**Methanococcus maripaludis Hydrogenase expression/formation protein related (MMP0291)**

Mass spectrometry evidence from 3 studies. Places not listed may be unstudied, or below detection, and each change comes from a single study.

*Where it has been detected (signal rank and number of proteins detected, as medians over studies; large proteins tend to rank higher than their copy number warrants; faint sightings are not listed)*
  cultured cells; #400 of 730 (3 studies, 380 to 460)
  cultured cells (Methanococcus maripaludis with Desulfovibrio vulgaris); #2000 of 3000 (1 study)

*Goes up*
  HR2 coculture sample 300 vs ancestral coculture — syntrophic coculture of Methanococcus maripaludis and Desulfovibrio vulgaris — 1.5x (n=5)